**Equus caballus PCYT1A, choline-phosphate cytidylyltransferase [ENSECAP00000015236]**

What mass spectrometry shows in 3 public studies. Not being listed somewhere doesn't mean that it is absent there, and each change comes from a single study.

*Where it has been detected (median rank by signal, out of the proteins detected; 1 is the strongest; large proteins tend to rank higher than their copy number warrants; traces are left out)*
superficial digital flexor tendon  #2200 of 4600 (1 study)
right atrium  #2400 of 4800 (1 study)
left ventricle  #2500 of 4500 (1 study)
right ventricle  #2600 of 4600 (1 study)
common digital extensor tendon  #2400 of 3800 (1 study)
myofibroblasts  #2200 of 3200 (1 study)
deep digital flexor tendon  #2400 of 3900 (1 study)
left atrium  #2700 of 4500 (1 study)